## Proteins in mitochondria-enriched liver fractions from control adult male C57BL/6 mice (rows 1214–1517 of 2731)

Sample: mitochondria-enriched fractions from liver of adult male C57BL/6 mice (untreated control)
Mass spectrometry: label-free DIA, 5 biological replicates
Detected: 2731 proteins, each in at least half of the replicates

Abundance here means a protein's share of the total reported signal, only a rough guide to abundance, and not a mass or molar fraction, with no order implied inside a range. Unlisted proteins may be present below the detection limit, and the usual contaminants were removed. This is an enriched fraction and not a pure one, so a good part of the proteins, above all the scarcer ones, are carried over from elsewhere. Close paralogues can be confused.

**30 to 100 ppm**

| Gene | Known location |
| --- | --- |
| Aacs | cytoplasm and cytosol |
| Abcb11 | apical cell membrane and recycling endosome membrane |
| Abcb8 | mitochondrion |
| Abcd1 | peroxisome and mitochondrion |
| Abhd15 | secreted |
| Abhd16a | membrane |
| Abhd6 | late endosome membrane and lysosome |
| Acaca | cytoplasm and cytosol |
| Acacb | mitochondrion |
| Acp2 | lysosome |
| Acp6 | mitochondrion |
| Acsf3 | mitochondrion |
| Acss3 | mitochondrion |
| Actn3 |  |
| Actr1b | cytoplasm and cytoskeleton |
| Afg3l2 | mitochondrion |
| Aga | lysosome |
| Alad | cytoplasm and cytosol |
| Alg2 | endoplasmic reticulum |
| Anp32b | nucleus |
| Anxa2 | secreted and extracellular space |
| Anxa7 |  |
| Ap1b1 | cytoplasmic vesicle and clathrin-coated vesicle membrane |
| Ap2a1 | cell membrane and membrane |
| Ap2b1 | cell membrane and membrane |
| Ap2m1 | cell membrane and membrane |
| Ap2s1 | cell membrane and membrane |
| Ap3b1 | cytoplasmic vesicle and clathrin-coated vesicle membrane |
| Apoa4 | secreted |
| Apoc1 | secreted |
| Aqp1 | cell membrane |
| Arf4 | Golgi and membrane |
| Arl6ip1 | endomembrane system and endoplasmic reticulum |
| Arpc5l | cytoplasm and cytoskeleton |
| Atl1 | endoplasmic reticulum and Golgi |
| Atox1 |  |
| Atp1b1 | cell membrane and apical cell membrane |
| Atp1b3 | apical cell membrane and basolateral cell membrane |
| Atp2a3 | endoplasmic reticulum and sarcoplasmic reticulum membrane |
| Atp6v1b2 | apical cell membrane and melanosome |
| Aup1 | endoplasmic reticulum and lipid droplet |
| Bbox1 | cytoplasm |
| Bcl2l13 | mitochondrion |
| Bnip1 | endoplasmic reticulum and mitochondrion |
| Bpnt1 |  |
| Bri3bp | mitochondrion |
| Btf3l4 |  |
| Bzw1 |  |
| C5 | secreted and target cell membrane |
| Calm1/Calm2/Calm3 | cytoplasm and cytoskeleton |
| Cand1 | cytoplasm and nucleus |
| Capza1 | cytoplasm and cytoskeleton |
| Cct7 | cytoplasm |
| Cdipt | endoplasmic reticulum and cell membrane |
| Cds2 | endoplasmic reticulum |
| Cfb | secreted and cell surface |
| Cfl1 | nucleus and cytoplasm |
| Chp1 | nucleus and cytoplasm |
| Clec4f | membrane |
| Clpp | mitochondrion |
| Clu | secreted and nucleus |
| Cndp2 | cytoplasm |
| Cnpy3 | endoplasmic reticulum |
| Coa7 | mitochondrion |
| Copg1 | cytoplasm and cytosol |
| Copz1 | cytoplasm and Golgi |
| Coq6 | mitochondrion and Golgi |
| Cpne3 | nucleus and cytoplasm |
| Cryzl2 |  |
| Ctbs | lysosome |
| Ctso | lysosome |
| Cyp20a1 | membrane |
| Cyp2c55 | endoplasmic reticulum and microsome membrane |
| Dazap1 | cytoplasm and nucleus |
| Ddah1 |  |
| Ddx17 | nucleus and nucleolus |
| Ddx6 | cytoplasm and p-body |
| Dera | cytoplasm and cytoplasmic granule |
| Dgat1 | endoplasmic reticulum |
| Dguok | mitochondrion and cytoplasm |
| Dhtkd1 | mitochondrion |
| Dnajc1 | endoplasmic reticulum and nucleus |
| Dnase2 | lysosome |
| Dnm1l | cytoplasm and cytosol |
| Dnm2 | cytoplasm and cytoskeleton |
| Dnpep | cytoplasm |
| Dpm3 | endoplasmic reticulum |
| Dpy19l1 | endoplasmic reticulum |
| Dtd2 | cytoplasm |
| Ebpl | endoplasmic reticulum |
| Ei24 | nucleus and cytoplasm |
| Eif2s2 | cytoplasm and cytosol |
| Eif3d | cytoplasm |
| Eif3e | cytoplasm and nucleus |
| Eif3l | cytoplasm |
| Eif4b |  |
| Eif4e | cytoplasm and p-body |
| Eif6 | cytoplasm and nucleus |
| Elavl1 | cytoplasm and nucleus |
| Elovl2 | endoplasmic reticulum |
| Emc6 | endoplasmic reticulum |
| Emc8 | endoplasmic reticulum |
| F2 |  |
| Fads6 | membrane |
| Fahd2a | mitochondrion |
| FAM120A | cytoplasm and cell membrane |
| Fam136a |  |
| Fam98a |  |
| Fitm2 | endoplasmic reticulum |
| Fth1 | cytoplasm and cytoplasmic vesicle |
| Gamt | cell projection and microvillus |
| Gclc |  |
| Gcn1 | cytoplasm |
| Get3 | cytoplasm and endoplasmic reticulum |
| Ghitm | mitochondrion |
| Glrx | cytoplasm |
| Glrx5 | mitochondrion |
| Gnai2 | cytoplasm and cytoskeleton |
| Gng12 | cell membrane |
| Gpx4 | mitochondrion and cytoplasm |
| H1-2/H1-3 | nucleus and chromosome |
| H2-T23 | membrane |
| Hacd2 | endoplasmic reticulum |
| Hexa | lysosome |
| Hgsnat | lysosome |
| Hmox2 | microsome membrane and endoplasmic reticulum |
| Hnrnpab | nucleus and cytoplasm |
| Hnrnph2 | nucleus and nucleoplasm |
| Hpcal1 | membrane |
| Hspa13 | microsome and endoplasmic reticulum |
| Htra2 | mitochondrion |
| Ier3ip1 | endoplasmic reticulum |
| Ifi35 | cytoplasm and nucleus |
| Inhca | secreted |
| Isoc1 |  |
| Itgb1 | cell membrane and cell projection |
| Kyat3 |  |
| Lamtor1 | lysosome and late endosome membrane |
| Larp4 | cytoplasm and stress granule |
| Lcp1 | cytoplasm and cytoskeleton |
| Lmf2 | endoplasmic reticulum |
| Lmna | nucleus and nucleoplasm |
| Lyplal1 | cytoplasm and cytosol |
| Lyz2 | secreted |
| Macrod1 | nucleus |
| Maip1 | mitochondrion |
| Marchf5 | mitochondrion and endoplasmic reticulum |
| Mavs | mitochondrion and peroxisome |
| Mgll | cytoplasm and cytosol |
| Mgst3 | mitochondrion |
| Micos13 | mitochondrion |
| Mmaa | mitochondrion and cytoplasm |
| Mmab | mitochondrion |
| Mmgt1 | endoplasmic reticulum and Golgi |
| Mocs1 |  |
| Mrpl15 | mitochondrion |
| Mrpl37 | mitochondrion |
| Mrpl38 | mitochondrion |
| Mrps17 | mitochondrion |
| Mrps21 | mitochondrion |
| Mrps24 | mitochondrion |
| Mrps34 | mitochondrion |
| Mrps5 | mitochondrion |
| Mtch1 | mitochondrion |
| Mtfp1 | mitochondrion |
| Mybbp1a | nucleus and nucleolus |
| Myh1 | cytoplasm and myofibril |
| Myl12b |  |
| Naxd | mitochondrion |
| Nceh1 | cell membrane and microsome |
| Ndufa1 | mitochondrion |
| Ndufaf1 | mitochondrion |
| Ndufaf2 | mitochondrion |
| Ndufb2 | mitochondrion |
| Ndufs6 | mitochondrion |
| Ngp | secreted and cytoplasmic granule |
| Nme1 | cytoplasm and nucleus |
| Nqo2 | cytoplasm |
| Nsf | cytoplasm |
| Ociad2 | endosome and mitochondrion |
| Odr4 | membrane |
| Opa3 | mitochondrion |
| Orm1 | secreted |
| Orm2 | secreted |
| Ormdl3 | endoplasmic reticulum |
| P01631 |  |
| P2rx4 | cell membrane and lysosome |
| Parp9 | cytoplasm and cytosol |
| Pcyt2 |  |
| Pex13 | peroxisome |
| Pex19 | cytoplasm and peroxisome |
| Pex2 | peroxisome |
| Pgls | cytoplasm |
| Picalm | cell membrane and membrane |
| Pigr | cell membrane and secreted |
| Plpbp |  |
| Pmm2 | cytoplasm |
| Pnpla8 | endoplasmic reticulum and mitochondrion |
| Ppp1ca | cytoplasm and nucleus |
| Prkar2a | cytoplasm and cell membrane |
| Psma2 | cytoplasm and nucleus |
| Psma3 | cytoplasm and nucleus |
| Psma5 | cytoplasm and nucleus |
| Psmb1 | cytoplasm and nucleus |
| Psmb2 | cytoplasm and nucleus |
| Psmb4 | cytoplasm and nucleus |
| Psmb6 | cytoplasm and nucleus |
| Psmb7 | cytoplasm and nucleus |
| Psmc1 | cytoplasm and nucleus |
| Psmd13 |  |
| Psmd2 |  |
| Ptbp3 |  |
| Pter | cytoplasm and cytosol |
| Ptges2 | Golgi and nucleus |
| Pttg1ip | cell membrane and cytoplasm |
| Q8WUR0 | mitochondrion and endoplasmic reticulum |
| Rab11b | recycling endosome membrane and cytoplasmic vesicle |
| Rab21 | endoplasmic reticulum and Golgi |
| Rab32 | mitochondrion and cytoplasmic vesicle |
| Rab6a | Golgi and cytoplasmic vesicle |
| Rab8a | cell membrane and Golgi |
| Rab9a | cell membrane and endoplasmic reticulum |
| Rbm47 | nucleus and cytoplasm |
| Rbpms2 | cytoplasm and nucleus |
| Rdh14 |  |
| Retreg3 | endoplasmic reticulum |
| Rheb | endomembrane system and lysosome |
| Rhot1 | mitochondrion |
| Rhot2 | mitochondrion |
| Rpl22l1 |  |
| Rps15 | cytoplasm |
| Rps29 | cytoplasm and cytosol |
| Rtn4ip1 | mitochondrion |
| Ryr1 | sarcoplasmic reticulum membrane |
| Sbds | cytoplasm and nucleus |
| Scarb1 | cell membrane and membrane |
| Scyl2 | cytoplasmic vesicle and clathrin-coated vesicle |
| Sdhd | mitochondrion |
| Sds | cytoplasm |
| Sec31a | cytoplasm and cytoplasmic vesicle |
| Sel1l | endoplasmic reticulum |
| Sepsecs | cytoplasm |
| Septin2 | cytoplasm and cytoskeleton |
| Serpind1 |  |
| Serpinf2 | secreted |
| Serping1 | secreted |
| Sfxn3 | mitochondrion |
| Sfxn5 | mitochondrion |
| Siae | lysosome and cytoplasm |
| Skp1 |  |
| Slc10a1 | cell membrane |
| Slc22a1 | basolateral cell membrane and apical cell membrane |
| Slc25a17 | cytoplasm and peroxisome |
| Slc25a23 | mitochondrion |
| Slc25a4 | mitochondrion and membrane |
| Slc25a42 | mitochondrion |
| Slc26a1 | cell membrane and basolateral cell membrane |
| Slc27a4 | endoplasmic reticulum |
| Slc29a1 | basolateral cell membrane and apical cell membrane |
| Slc33a1 | endoplasmic reticulum |
| Slc38a4 | cell membrane and cell projection |
| Slc6a12 | basolateral cell membrane and cell membrane |
| Slc6a13 | cell membrane and basolateral cell membrane |
| Slco1a1 | basolateral cell membrane |
| Smpd1 | lysosome and lipid droplet |
| Spryd4 |  |
| Srp14 | cytoplasm |
| Steap4 | cell membrane and Golgi |
| Stip1 | cytoplasm and nucleus |
| Stom | cell membrane and cytoplasm |
| Strap | cytoplasm and nucleus |
| Sult2a2/Sult2a1 | cytoplasm |
| Surf1 | mitochondrion |
| Syvn1 | endoplasmic reticulum |
| Tap1 | endoplasmic reticulum |
| Tapbpl | cell membrane and endoplasmic reticulum |
| Tapt1 | cytoplasm and cytoskeleton |
| Tbrg4 | mitochondrion |
| Timm8a1 | mitochondrion |
| Timm8b | mitochondrion |
| Tm9sf4 | membrane and Golgi |
| Tmem11 | mitochondrion |
| Tmem256 | membrane |
| Tmem30a | membrane and cell membrane |
| Tmem97 | rough endoplasmic reticulum membrane and nucleus |
| Tmx3 | endoplasmic reticulum |
| Tomm20 | mitochondrion |
| Tomm40 | mitochondrion |
| Tor1a | endoplasmic reticulum and nucleus |
| Ttc38 |  |
| Tubb2a | cytoplasm and cytoskeleton |
| Txndc15 | cell projection and cilium membrane |
| Ube2d2 |  |
| Ube2j1 | endoplasmic reticulum |
| Ube2l3 | nucleus and cytoplasm |
| Ube4a | cytoplasm |
| Vamp8 | lysosome and late endosome membrane |
| Vat1 | cytoplasm and mitochondrion |
| Vmp1 | endoplasmic reticulum and cell membrane |
| Wdr1 | cytoplasm and cytoskeleton |
| Ywhab | cytoplasm and melanosome |
| Ywhaq | cytoplasm |
| Zc3h15 | cytoplasm and nucleus |
| Zc3hav1 | cytoplasm and nucleus |